**At1g73650 (Steroid 5-alpha reductase C-terminal domain-containing protein) in Arabidopsis thaliana [AT1G73650]**

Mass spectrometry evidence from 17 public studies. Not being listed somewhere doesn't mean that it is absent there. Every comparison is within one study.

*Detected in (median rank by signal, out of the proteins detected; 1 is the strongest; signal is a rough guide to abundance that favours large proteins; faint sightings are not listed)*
* root	rank 1900 of 5700 (2 studies, 1500 to 2300)
* leaf epidermis (Arabidopsis thaliana with Fusarium graminearum)	rank 1800 of 3600 (1 study)
* leaf epidermis	rank 2200 of 3700 (1 study)
* seedling	rank 2300 of 3800 (3 studies, 1600 to 3600)
* leaf	rank 2000 of 3100 (3 studies, 1400 to 2400)
* seed	rank 3500 of 7800 (1 study)
* whole plant	rank 4300 of 6300 (3 studies, 1100 to 6100)

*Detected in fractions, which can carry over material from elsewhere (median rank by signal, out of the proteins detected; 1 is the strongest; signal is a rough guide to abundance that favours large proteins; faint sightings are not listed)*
* cultured cells, clathrin-coated vesicles	rank 640 of 3400 (1 study)

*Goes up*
* leaves of 28-day-old Arabidopsis thaliana plants | pNHP2 line vs wild type | 1.8× (n=3)

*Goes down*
* Arabidopsis thaliana plants | nitrogen starvation vs control with nitrogen, in atg5 knockout | 11× (n=4)

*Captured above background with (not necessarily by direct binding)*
* streptavidin pull-downs from roots of Arabidopsis thaliana seedlings fed biotin | CASP1-TurboID vs cytosolic TurboID | quantified only in CASP1-TurboID (n=3)
* miniTurbo proximity-labelling pull-downs from Arabidopsis thaliana seedlings | NRL5-miniTurbo pull-down vs promoter-only YFP-miniTurbo, both on control plates | 2.5× (n=6)